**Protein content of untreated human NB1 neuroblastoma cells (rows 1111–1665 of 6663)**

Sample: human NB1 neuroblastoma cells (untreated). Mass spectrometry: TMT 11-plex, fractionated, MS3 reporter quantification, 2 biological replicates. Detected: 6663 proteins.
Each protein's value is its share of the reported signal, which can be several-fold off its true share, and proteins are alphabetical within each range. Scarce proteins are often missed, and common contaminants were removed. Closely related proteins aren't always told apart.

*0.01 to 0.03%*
AP2-associated protein kinase 1 (AAK1); ATP-binding cassette sub-family D member 3 (ABCD3); Phosphatidylserine lipase ABHD16A (ABHD16A); BRISC complex subunit Abraxas 2 (ABRAXAS2); Golgi resident protein GCP60 (ACBD3); Acyl-coenzyme A thioesterase 9, mitochondrial (ACOT9); Long-chain-fatty-acid--CoA ligase 4 (ACSL4); Actin-like protein 6A (ACTL6A); Alpha-centractin (ACTR1A); Adenylosuccinate lyase (ADSL); Adenylosuccinate synthetase isozyme 2 (ADSS2); AF4/FMR2 family member 4 (AFF4); Protein argonaute-2 (AGO2); 1-acyl-sn-glycerol-3-phosphate acyltransferase epsilon (AGPAT5); Alkyldihydroxyacetonephosphate synthase, peroxisomal (AGPS); Aminoacyl tRNA synthase complex-interacting multifunctional protein 2 (AIMP2); AH receptor-interacting protein (AIP); Adenylate kinase isoenzyme 1 (AK1); A-kinase anchor protein 1, mitochondrial (AKAP1); A-kinase anchor protein 13 (AKAP13); A-kinase anchor protein 8-like (AKAP8L); Aldo-keto reductase family 1 member A1 (AKR1A1); Aldehyde dehydrogenase X, mitochondrial (ALDH1B1); Aldehyde dehydrogenase family 3 member A2 (ALDH3A2); Anaphase-promoting complex subunit 5 (ANAPC5); Ankyrin repeat and LEM domain-containing protein 2 (ANKLE2); Ankyrin repeat and SAM domain-containing protein 1A (ANKS1A); Anoctamin-6 (ANO6).
AP-1 complex subunit beta-1 (AP1B1); AP-2 complex subunit alpha-1 (AP2A1); AP-2 complex subunit beta (AP2B1); AP-3 complex subunit beta-1 (AP3B1); Amyloid beta precursor like protein 2 (APLP2); Amyloid-beta precursor protein (APP); RNA helicase aquarius (AQR); Coatomer subunit delta (ARCN1); Brefeldin A-inhibited guanine nucleotide-exchange protein 2 (ARFGEF2); Rho guanine nucleotide exchange factor 1 (ARHGEF1); AT-rich interactive domain-containing protein 1A (ARID1A); AT-rich interactive domain-containing protein 1B (ARID1B); AT-rich interactive domain-containing protein 2 (ARID2); AT-rich interactive domain-containing protein 4B (ARID4B); ADP-ribosylation factor-like protein 6 (ARL6); Armadillo repeat-containing protein 6 (ARMC6); Actin-related protein 2/3 complex subunit 1A (ARPC1A); Actin-related protein 2/3 complex subunit 3 (ARPC3); Actin-related protein 2/3 complex subunit 4 (ARPC4); Argininosuccinate lyase (ASL); Aspartyl/asparaginyl beta-hydroxylase (ASPH); Tether containing UBX domain for GLUT4 (ASPSCR1); Outer mitochondrial transmembrane helix translocase (ATAD1); Arginyl-tRNA--protein transferase 1 (ATE1); Autophagy-related protein 2 homolog B (ATG2B); Ubiquitin-like modifier-activating enzyme ATG7 (ATG7); Autophagy-related protein 9A (ATG9A); Phospholipid-transporting ATPase IG (ATP11C).
Plasma membrane calcium-transporting ATPase 1 (ATP2B1); Plasma membrane calcium-transporting ATPase 2 (ATP2B2); ATP synthase peripheral stalk subunit OSCP, mitochondrial (ATP5PO); V-type proton ATPase subunit d 1 (ATP6V0D1); V-type proton ATPase subunit B, brain isoform (ATP6V1B2); Ataxin-2 (ATXN2); BAR/IMD domain-containing adapter protein 2 (BAIAP2); Pre-mRNA-splicing factor SPF27 (BCAS2); Bcl-2-like protein 13 (BCL2L13); Protein bicaudal D homolog 2 (BICD2); Dual E2 ubiquitin-conjugating enzyme/E3 ubiquitin-protein ligase BIRC6 (BIRC6); Biliverdin reductase A (BLVRA); BolA-like protein 2 (BOLA2); Ribosome biogenesis protein BOP1 (BOP1); Transcription factor BTF3 (BTF3); Bystin (BYSL); eIF5-mimic protein 2 (BZW1); eIF5-mimic protein 1 (BZW2); Voltage-dependent calcium channel subunit alpha-2/delta-2 (CACNA2D2); Calcium/calmodulin-dependent protein kinase type II subunit delta (CAMK2D); Calmodulin-regulated spectrin-associated protein 1 (CAMSAP1); F-actin-capping protein subunit beta (CAPZB); Cysteine--tRNA ligase, cytoplasmic (CARS1); Mitochondrial potassium channel (CCDC51); Coiled-coil domain-containing protein 93 (CCDC93); CD44 antigen (CD44); Leukocyte surface antigen CD47 (CD47); Cell division cycle protein 27 homolog (CDC27).
Cyclin-dependent kinase 11B (CDK11B); Cyclin-dependent kinase 12 (CDK12); Centrosomal protein of 131 kDa (CEP131); Centrosomal protein of 97 kDa (CEP97); Ceramide transfer protein (CERT1); Chromodomain-helicase-DNA-binding protein 1-like (CHD1L); Calcium homeostasis endoplasmic reticulum protein (CHERP); Cysteine and histidine-rich domain-containing protein 1 (CHORDC1); Cold-inducible RNA-binding protein (CIRBP); Citron Rho-interacting kinase (CIT); Creatine kinase U-type, mitochondrial (CKMT1A); Chloride intracellular channel protein 4 (CLIC4); ATP-dependent Clp protease proteolytic subunit, mitochondrial (CLPP); N-acylneuraminate cytidylyltransferase (CMAS); Carboxymethylenebutenolidase homolog (CMBL); Conserved oligomeric Golgi complex subunit 1 (COG1); Conserved oligomeric Golgi complex subunit 2 (COG2); Conserved oligomeric Golgi complex subunit 3 (COG3); Procollagen galactosyltransferase 1 (COLGALT1); Coronin-7 (CORO7); Cytochrome c oxidase subunit 5A, mitochondrial (COX5A); Cytochrome c oxidase subunit 5B, mitochondrial (COX5B); Cytochrome c oxidase subunit 7C, mitochondrial (COX7C); Copine-3 (CPNE3); Cleavage and polyadenylation specificity factor subunit 6 (CPSF6); Quinone oxidoreductase (CRYZ); Tyrosine-protein kinase CSK (CSK); Casein kinase II subunit alpha (CSNK2A1).
Casein kinase II subunit alpha' (CSNK2A2); Cleavage stimulation factor subunit 3 (CSTF3); Transcriptional repressor CTCF (CTCF); CTP synthase 1 (CTPS1); CTP synthase 2 (CTPS2); Homeobox protein cut-like 1 (CUX1); CWF19-like protein 1 (CWF19L1); NADH-cytochrome b5 reductase 3 (CYB5R3); CYFIP-related Rac1 interactor B (CYRIB); Small ribosomal subunit protein mS29 (DAP3); Drebrin-like protein (DBNL); DDB1- and CUL4-associated factor 1 (DCAF1); Serine/threonine-protein kinase DCLK1 (DCLK1); Dynactin subunit 4 (DCTN4); Aromatic-L-amino-acid decarboxylase (DDC); Dolichyl-diphosphooligosaccharide--protein glycosyltransferase 48 kDa subunit (DDOST); Probable ATP-dependent RNA helicase DDX27 (DDX27); ATP-dependent RNA helicase DDX39A (DDX39A); ATP-dependent RNA helicase DDX51 (DDX51); Protein DEK (DEK); D-glutamate cyclase, mitochondrial (DGLUCY); ATP-dependent RNA helicase DHX29 (DHX29); Pre-mRNA-splicing factor ATP-dependent RNA helicase PRP16 (DHX38); H/ACA ribonucleoprotein complex subunit DKC1 (DKC1); Disks large homolog 1 (DLG1); Dynein axonemal assembly factor 5 (DNAAF5); DnaJ homolog subfamily A member 1 (DNAJA1); DnaJ homolog subfamily C member 3 (DNAJC3).
Dedicator of cytokinesis protein 9 (DOCK9); Dipeptidyl peptidase 9 (DPP9); Developmentally-regulated GTP-binding protein 1 (DRG1); Thymidylate kinase (DTYMK); Delta(3,5)-Delta(2,4)-dienoyl-CoA isomerase, mitochondrial (ECH1); Enhancer of mRNA-decapping protein 3 (EDC3); Elongation factor 1-alpha 2 (EEF1A2); Elongation factor 1-delta (EEF1D); Selenocysteine-specific elongation factor (EEFSEC); EH domain-containing protein 1 (EHD1); Eukaryotic translation initiation factor 3 subunit D (EIF3D); Eukaryotic translation initiation factor 3 subunit H (EIF3H); Eukaryotic initiation factor 4A-I (EIF4A1); Eukaryotic initiation factor 4A-III (EIF4A3); Eukaryotic translation initiation factor 4E (EIF4E); Eukaryotic translation initiation factor 4E-binding protein 1 (EIF4EBP1); ER membrane protein complex subunit 1 (EMC1); Endonuclease domain-containing 1 protein (ENDOD1); Beta-enolase (ENO3); E1A-binding protein p400 (EP400); Band 4.1-like protein 3 (EPB41L3); Epoxide hydrolase 1 (EPHX1); Endoplasmic reticulum aminopeptidase 1 (ERAP1); Erlin-2 (ERLIN2); Endoplasmic reticulum metallopeptidase 1 (ERMP1); S-formylglutathione hydrolase (ESD); Exocyst complex component 2 (EXOC2); Exocyst complex component 7 (EXOC7).
FAST kinase domain-containing protein 5, mitochondrial (FASTKD5); RNA 2'-O-methyltransferase FBLL1 (FBLL1); Squalene synthase (FDFT1); Farnesyl pyrophosphate synthase (FDPS); NADPH:adrenodoxin oxidoreductase, mitochondrial (FDXR); Peptidyl-prolyl cis-trans isomerase FKBP3 (FKBP3); Peptidyl-prolyl cis-trans isomerase FKBP8 (FKBP8); Flotillin-2 (FLOT2); Formin-binding protein 1 (FNBP1); Formin-binding protein 1-like (FNBP1L); pre-rRNA 2'-O-ribose RNA methyltransferase FTSJ3 (FTSJ3); Far upstream element-binding protein 3 (FUBP3); Ras GTPase-activating protein-binding protein 2 (G3BP2); Polypeptide N-acetylgalactosaminyltransferase 2 (GALNT2); Neuromodulin (GAP43); Glutamate--cysteine ligase catalytic subunit (GCLC); Ganglioside-induced differentiation-associated protein 1 (GDAP1); Glutamine--fructose-6-phosphate aminotransferase [isomerizing] 1 (GFPT1); GH3 domain-containing protein (GHDC); Growth hormone-inducible transmembrane protein (GHITM); Beta-galactosidase (GLB1); Glycine dehydrogenase (decarboxylating), mitochondrial (GLDC); Glutamine synthetase (GLUL); Cytokine-like nuclear factor N-PAC (GLYR1); GDP-mannose 4,6 dehydratase (GMDS); Guanine nucleotide-binding protein G(o) subunit alpha (GNAO1); Guanine nucleotide-binding protein G(s) subunit alpha isoforms short (GNAS); Guanine nucleotide-binding protein-like 1 (GNL1).
Nucleolar GTP-binding protein 2 (GNL2); Glucosamine-6-phosphate deaminase 1 (GNPDA1); Golgin subfamily A member 1 (GOLGA1); Golgin subfamily A member 2 (GOLGA2); Golgi reassembly-stacking protein 2 (GORASP2); Glycerol-3-phosphate dehydrogenase 1-like protein (GPD1L); Gephyrin (GPHN); G-protein-signaling modulator 1 (GPSM1); G-rich sequence factor 1 (GRSF1); Glutathione S-transferase kappa 1 (GSTK1); Glutathione S-transferase Mu 3 (GSTM3); GTP-binding protein 1 (GTPBP1); Very-long-chain (3R)-3-hydroxyacyl-CoA dehydratase 3 (HACD3); Hydroxyacyl-coenzyme A dehydrogenase, mitochondrial (HADH); HBS1-like protein (HBS1L); Probable E3 ubiquitin-protein ligase HECTD4 (HECTD4); Beta-hexosaminidase subunit beta (HEXB); Adenosine 5'-monophosphoramidase HINT1 (HINT1); Non-histone chromosomal protein HMG-14 (HMGN1); High mobility group nucleosome-binding domain-containing protein 5 (HMGN5); Heterogeneous nuclear ribonucleoprotein A/B (HNRNPAB); Heterogeneous nuclear ribonucleoprotein H2 (HNRNPH2); Heterogeneous nuclear ribonucleoprotein L-like (HNRNPLL); Protein Hook homolog 3 (HOOK3); Hydroxysteroid dehydrogenase-like protein 2 (HSDL2); Islet cell autoantigen 1 (ICA1); Isocitrate dehydrogenase [NAD] subunit alpha, mitochondrial (IDH3A); Isocitrate dehydrogenase [NAD] subunit beta, mitochondrial (IDH3B).
Protein Red (IK); Integrin-linked kinase-associated serine/threonine phosphatase 2C (ILKAP); 2-hydroxyacyl-CoA lyase 2 (ILVBL); Phosphatidylinositide phosphatase SAC2 (INPP5F); Phosphatidylinositol 3,4,5-trisphosphate 5-phosphatase 2 (INPPL1); Ras GTPase-activating-like protein IQGAP2 (IQGAP2); Interferon regulatory factor 2-binding protein 2 (IRF2BP2); IST1 homolog (IST1); Integrin alpha-V (ITGAV); Influenza virus NS1A-binding protein (IVNS1ABP); Protein IWS1 homolog (IWS1); Lysine-specific demethylase 3B (KDM3B); Kinesin-like protein KIF11 (KIF11); Kinesin-like protein KIF23 (KIF23); Kinesin-like protein KIF26A (KIF26A); KIF-binding protein (KIFBP); Kinesin-like protein KIFC1 (KIFC1); Kinesin light chain 2 (KLC2); Lysosome-associated membrane glycoprotein 1 (LAMP1); LanC-like protein 2 (LANCL2); Galectin-3-binding protein (LGALS3BP); DNA ligase 1 (LIG1); Leucyl-cystinyl aminopeptidase (LNPEP); Endoplasmic reticulum junction formation protein lunapark (LNPK); Putative RNA-binding protein Luc7-like 2 (LUC7L2); Mitotic spindle assembly checkpoint protein MAD1 (MAD1L1); MAP kinase-activating death domain protein (MADD); Melanoma-associated antigen D2 (MAGED2).
Lysosomal alpha-mannosidase (MAN2B1); Microtubule-associated protein 1S (MAP1S); Microtubule-associated protein RP/EB family member 2 (MAPRE2); MARCKS-related protein (MARCKSL1); Serine/threonine-protein kinase MARK2 (MARK2); Serine/threonine-protein kinase greatwall (MASTL); Methionine adenosyltransferase 2 subunit beta (MAT2B); Mitochondrial antiviral-signaling protein (MAVS); Cell surface glycoprotein MUC18 (MCAM); NAD-dependent malic enzyme, mitochondrial (ME2); Methyl-CpG-binding protein 2 (MECP2); LRP chaperone MESD (MESD); Methionine aminopeptidase 1 (METAP1); Mitofusin-1 (MFN1); Melanoma inhibitory activity protein 2 (MIA2); Macrophage migration inhibitory factor (MIF); Protein MIX23 (MIX23); Malectin (MLEC); DNA mismatch repair protein Mlh1 (MLH1); MMS19 nucleotide excision repair protein homolog (MMS19); MORC family CW-type zinc finger protein 3 (MORC3); Large ribosomal subunit protein uL15m (MRPL15); Large ribosomal subunit protein mL38 (MRPL38); Large ribosomal subunit protein mL39 (MRPL39); Small ribosomal subunit protein uS7m (MRPS7); Small ribosomal subunit protein uS9m (MRPS9); RNA-binding protein Musashi homolog 2 (MSI2); S-methyl-5'-thioadenosine phosphorylase (MTAP).
Mitochondrial carrier homolog 2 (MTCH2); Serine/threonine-protein kinase mTOR (MTOR); Mevalonate kinase (MVK); Matrix-remodeling-associated protein 7 (MXRA7); E3 ubiquitin-protein ligase MYCBP2 (MYCBP2); Myosin light polypeptide 6 (MYL6); Unconventional myosin-IXb (MYO9B); N-alpha-acetyltransferase 50 (NAA50); Alpha-soluble NSF attachment protein (NAPA); Beta-soluble NSF attachment protein (NAPB); Gamma-soluble NSF attachment protein (NAPG); Nibrin (NBN); Condensin complex subunit 3 (NCAPG); BOS complex subunit NCLN (NCLN); Nuclear receptor corepressor 2 (NCOR2); NADH dehydrogenase [ubiquinone] 1 beta subcomplex subunit 5, mitochondrial (NDUFB5); Serine/threonine-protein kinase Nek1 (NEK1); Omega-amidase NIT2 (NIT2); Glycylpeptide N-tetradecanoyltransferase 1 (NMT1); Nucleolar complex protein 2 homolog (NOC2L); Nucleolar protein 14 (NOP14); Nucleolar protein 58 (NOP58); Nardilysin (NRDC); NudC domain-containing protein 1 (NUDCD1); ADP-ribose pyrophosphatase, mitochondrial (NUDT9); FMR1-interacting protein NUFIP2 (NUFIP2); Nuclear pore complex protein Nup155 (NUP155); Nuclear pore complex protein Nup85 (NUP85).
Nuclear RNA export factor 1 (NXF1); Protein O-GlcNAcase (OGA); Optineurin (OPTN); Prolyl 4-hydroxylase subunit alpha-1 (P4HA1); Polyadenylate-binding protein 4 (PABPC4); Polyadenylate-binding protein 2 (PABPN1); Polyadenylate-binding protein-interacting protein 1 (PAIP1); Paralemmin-1 (PALM); Palmdelphin (PALMD); Partitioning defective 3 homolog (PARD3); Pyruvate carboxylase, mitochondrial (PC); Poly(rC)-binding protein 1 (PCBP1); Pre-mRNA cleavage complex 2 protein Pcf11 (PCF11); Protein-L-isoaspartate(D-aspartate) O-methyltransferase (PCMT1); Prenylcysteine oxidase 1 (PCYOX1); Choline-phosphate cytidylyltransferase A (PCYT1A); 28 kDa heat- and acid-stable phosphoprotein (PDAP1); Programmed cell death protein 4 (PDCD4); Pyruvate dehydrogenase E1 component subunit beta, mitochondrial (PDHB); Pyruvate dehydrogenase protein X component, mitochondrial (PDHX); Pyruvate dehydrogenase phosphatase regulatory subunit, mitochondrial (PDPR); Pyridoxal-dependent decarboxylase domain-containing protein 1 (PDXDC1); Peroxisomal targeting signal 1 receptor (PEX5); Prefoldin subunit 2 (PFDN2); 6-phosphofructo-2-kinase/fructose-2,6-bisphosphatase 2 (PFKFB2); ATP-dependent 6-phosphofructokinase, liver type (PFKL); ATP-dependent 6-phosphofructokinase, platelet type (PFKP); Serine/threonine-protein phosphatase PGAM5, mitochondrial (PGAM5).
GPI inositol-deacylase (PGAP1); Phosphoacetylglucosamine mutase (PGM3); Prohibitin 1 (PHB1); Prohibitin-2 (PHB2); PHD finger protein 3 (PHF3); PHD finger protein 6 (PHF6); 14 kDa phosphohistidine phosphatase (PHPT1); Phosphatidylinositol 4-kinase type 2-alpha (PI4K2A); Phosphatidylinositol transfer protein alpha isoform (PITPNA); Pleckstrin homology domain-containing family A member 6 (PLEKHA6); Perilipin-3 (PLIN3); Pleiotropic regulator 1 (PLRG1); Plexin-B2 (PLXNB2); Protein PML (PML); Mitochondrial-processing peptidase subunit beta (PMPCB); Protein O-glucosyltransferase 3 (POGLUT3); DNA-directed RNA polymerase I subunit RPA1 (POLR1A); Ribonucleases P/MRP protein subunit POP1 (POP1); Inorganic pyrophosphatase 2, mitochondrial (PPA2); Liprin-alpha-3 (PPFIA3); Liprin-beta-1 (PPFIBP1); Inositol hexakisphosphate and diphosphoinositol-pentakisphosphate kinase 2 (PPIP5K2); Serine/threonine-protein phosphatase 1 regulatory subunit 10 (PPP1R10); Phostensin (PPP1R18); Neurabin-2 (PPP1R9B); Peroxiredoxin-4 (PRDX4); 5'-AMP-activated protein kinase subunit gamma-1 (PRKAG1); cAMP-dependent protein kinase type I-alpha regulatory subunit (PRKAR1A).
Protein kinase C epsilon type (PRKCE); Protein arginine N-methyltransferase 1 (PRMT1); Protein arginine N-methyltransferase 5 (PRMT5); Protein PRR14L (PRR14L); Peroxiredoxin-like 2A (PRXL2A); Proteasome subunit beta type-1 (PSMB1); Proteasome subunit beta type-2 (PSMB2); Proteasome subunit beta type-4 (PSMB4); Proteasome subunit beta type-5 (PSMB5); 26S proteasome non-ATPase regulatory subunit 5 (PSMD5); Prostaglandin F2 receptor negative regulator (PTGFRN); Inactive tyrosine-protein kinase 7 (PTK7); Parathymosin (PTMS); Tyrosine-protein phosphatase non-receptor type 11 (PTPN11); Peptidyl-tRNA hydrolase 2, mitochondrial (PTRH2); Pumilio homolog 2 (PUM2); Pyrroline-5-carboxylate reductase 1, mitochondrial (PYCR1); Pyrroline-5-carboxylate reductase 2 (PYCR2); Nicotinate-nucleotide pyrophosphorylase [carboxylating] (QPRT); Sulfhydryl oxidase 2 (QSOX2); Ras-related protein Rab-18 (RAB18); Ras-related protein Rab-5A (RAB5A); Ras-related protein Rab-5C (RAB5C); Rab GTPase-binding effector protein 2 (RABEP2); Double-strand-break repair protein rad21 homolog (RAD21); UV excision repair protein RAD23 homolog A (RAD23A); UV excision repair protein RAD23 homolog B (RAD23B); Ankycorbin (RAI14).
Ral GTPase-activating protein subunit alpha-1 (RALGAPA1); Ral GTPase-activating protein subunit beta (RALGAPB); RNA-binding protein Raly (RALY); Ras-related protein Rap-1b (RAP1B); Retinoblastoma-binding protein 5 (RBBP5); E3 ubiquitin-protein ligase RBBP6 (RBBP6); RNA-binding protein 15 (RBM15); RNA-binding protein 26 (RBM26); RNA-binding protein 34 (RBM34); RNA-binding protein 39 (RBM39); Reticulocalbin-1 (RCN1); Radixin (RDX); Receptor expression-enhancing protein 5 (REEP5); DNA-binding protein RFX5 (RFX5); Mitochondrial Rho GTPase 2 (RHOT2); 2-5A-dependent ribonuclease (RNASEL); Ribonuclease inhibitor (RNH1); Tyrosine-protein kinase transmembrane receptor ROR2 (ROR2); RNA polymerase II-associated protein 1 (RPAP1); Large ribosomal subunit protein eL20 (RPL18A); Large ribosomal subunit protein eL27 (RPL27); Large ribosomal subunit protein eL28 (RPL28); Large ribosomal subunit protein eL30 (RPL30); Large ribosomal subunit protein uL2 (RPL8); Large ribosomal subunit protein P2 (RPLP2); Dolichyl-diphosphooligosaccharide--protein glycosyltransferase subunit 2 (RPN2); Small ribosomal subunit protein eS12 (RPS12); Small ribosomal subunit protein uS9 (RPS16).
Small ribosomal subunit protein eS17 (RPS17); Small ribosomal subunit protein uS13 (RPS18); Small ribosomal subunit protein eS24 (RPS24); Small ribosomal subunit protein eS25 (RPS25); Small ribosomal subunit protein eS7 (RPS7); Ribosomal RNA processing protein 1 homolog B (RRP1B); Protein S100-A13 (S100A13); Deoxynucleoside triphosphate triphosphohydrolase SAMHD1 (SAMHD1); Sorting and assembly machinery component 50 homolog (SAMM50); SAP domain-containing ribonucleoprotein (SARNP); Saccharopine dehydrogenase-like oxidoreductase (SCCPDH); Secretogranin-3 (SCG3); Secernin-1 (SCRN1); Protein SDA1 homolog (SDAD1); 45 kDa calcium-binding protein (SDF4); Vesicle-trafficking protein SEC22b (SEC22B); Protein transport protein Sec23B (SEC23B); Protein transport protein Sec24B (SEC24B); Septin-11 (SEPTIN11); Septin-5 (SEPTIN5); Serine incorporator 1 (SERINC1); Serpin B6 (SERPINB6); Seizure 6-like protein 2 (SEZ6L2); Splicing factor 1 (SF1); Sideroflexin-1 (SFXN1); Sideroflexin-3 (SFXN3); Endophilin-A2 (SH3GL1); Endophilin-B2 (SH3GLB2).
SH2 domain-containing adapter protein D (SHD); Solute carrier family 12 member 2 (SLC12A2); Tricarboxylate transport protein, mitochondrial (SLC25A1); Mitochondrial 2-oxoglutarate/malate carrier protein (SLC25A11); Mitochondrial adenyl nucleotide antiporter SLC25A24 (SLC25A24); Solute carrier family 38 member 10 (SLC38A10); Anion exchange protein 2 (SLC4A2); SWI/SNF complex subunit SMARCC1 (SMARCC1); SWI/SNF-related matrix-associated actin-dependent regulator of chromatin subfamily E member 1 (SMARCE1); Nonsense-mediated mRNA decay factor SMG8 (SMG8); WD40 repeat-containing protein SMU1 (SMU1); Small nuclear ribonucleoprotein-associated proteins B and B' (SNRPB); SNW domain-containing protein 1 (SNW1); Sorting nexin-4 (SNX4); VPS10 domain-containing receptor SorCS1 (SORCS1); Msx2-interacting protein (SPEN); SLIT-ROBO Rho GTPase-activating protein 2 (SRGAP2); Cohesin subunit SA-2 (STAG2); Receptor for retinol uptake STRA6 (STRA6); Striatin-3 (STRN3); Dolichyl-diphosphooligosaccharide--protein glycosyltransferase subunit STT3B (STT3B); Syntaxin-16 (STX16); Syntaxin-binding protein 3 (STXBP3); SUN domain-containing protein 2 (SUN2); ATP-dependent RNA helicase SUPV3L1, mitochondrial (SUPV3L1); Synaptic vesicle glycoprotein 2A (SV2A); Synapse-associated protein 1 (SYAP1); Synapsin-2 (SYN2).
Protein TANC1 (TANC1); Antigen peptide transporter 1 (TAP1); Antigen peptide transporter 2 (TAP2); TBC1 domain family member 4 (TBC1D4); TBC1 domain family member 5 (TBC1D5); Tubulin-folding cofactor B (TBCB); Tubulin-specific chaperone C (TBCC); Serine/threonine-protein kinase TBK1 (TBK1); Transducin beta-like protein 3 (TBL3); FAST kinase domain-containing protein 4 (TBRG4); TRPM8 channel-associated factor 1 (TCAF1); Very-long-chain enoyl-CoA reductase (TECR); Teneurin-3 (TENM3); Testis-expressed protein 10 (TEX10); Alpha-globin transcription factor CP2 (TFCP2); Protein TFG (TFG); Tuftelin-interacting protein 11 (TFIP11); Trans-Golgi network integral membrane protein 2 (TGOLN2); THO complex subunit 2 (THOC2); TIP41-like protein (TIPRL); Triokinase/FMN cyclase (TKFC); Transmembrane emp24 domain-containing protein 10 (TMED10); Tropomodulin-2 (TMOD2); Lamina-associated polypeptide 2, isoform alpha (TMPO); Transportin-2 (TNPO2); Mitochondrial import receptor subunit TOM22 homolog (TOMM22); Mitochondrial import receptor subunit TOM34 (TOMM34); Tumor protein D54 (TPD52L2).
Tropomyosin alpha-1 chain (TPM1); Targeting protein for Xklp2 (TPX2); Trafficking protein particle complex subunit 8 (TRAPPC8); tRNA (guanine(26)-N(2))-dimethyltransferase (TRMT1); tRNA (uracil-5-)-methyltransferase homolog A (TRMT2A); Zinc finger transcription factor Trps1 (TRPS1); Tuberin (TSC2); Tumor susceptibility gene 101 protein (TSG101); Pre-rRNA-processing protein TSR1 homolog (TSR1); Tetratricopeptide repeat protein 28 (TTC28); Tubulin alpha-1B chain (TUBA1B); Gamma-tubulin complex component 2 (TUBGCP2); Twinfilin-1 (TWF1); Thioredoxin domain-containing protein 17 (TXNDC17); Thioredoxin domain-containing protein 5 (TXNDC5); Thioredoxin reductase 1, cytoplasmic (TXNRD1); Ubiquitin-conjugating enzyme E2 L3 (UBE2L3); Ubiquitin-conjugating enzyme E2 N (UBE2N); Ubiquitin-protein ligase E3C (UBE3C); UBX domain-containing protein 7 (UBXN7); E3 UFM1-protein ligase 1 (UFL1); Uridine 5'-monophosphate synthase (UMPS); Cytochrome b-c1 complex subunit Rieske, mitochondrial (UQCRFS1); Nucleolar pre-ribosomal-associated protein 1 (URB1); Ubiquitin carboxyl-terminal hydrolase 11 (USP11); Ubiquitin carboxyl-terminal hydrolase 15 (USP15); Ubiquitin carboxyl-terminal hydrolase 34 (USP34); Ubiquitin carboxyl-terminal hydrolase 39 (USP39).
Ubiquitin carboxyl-terminal hydrolase 47 (USP47); U3 small nucleolar RNA-associated protein 15 homolog (UTP15); Deubiquitinating protein VCPIP1 (VCPIP1); Vacuolar protein sorting-associated protein 18 homolog (VPS18); Vacuolar protein sorting-associated protein 26A (VPS26A); Vacuolar protein sorting-associated protein 26B (VPS26B); Vacuolar protein sorting-associated protein 45 (VPS45); Vacuolar protein sorting-associated protein 53 homolog (VPS53); WASH complex subunit 4 (WASHC4); WW domain-binding protein 11 (WBP11); Ribosome biogenesis protein WDR12 (WDR12); pre-mRNA 3' end processing protein WDR33 (WDR33); WD repeat-containing protein 43 (WDR43); Exportin-4 (XPO4); Exportin-T (XPOT); 5'-3' exoribonuclease 1 (XRN1); ATP-dependent zinc metalloprotease YME1L1 (YME1L1); 14-3-3 protein beta/alpha (YWHAB); Zinc finger C2HC domain-containing protein 1A (ZC2HC1A); Zinc finger CCCH domain-containing protein 14 (ZC3H14); Zinc finger CCCH domain-containing protein 18 (ZC3H18); Zinc finger CCCH domain-containing protein 4 (ZC3H4); Zinc finger MYM-type protein 2 (ZMYM2).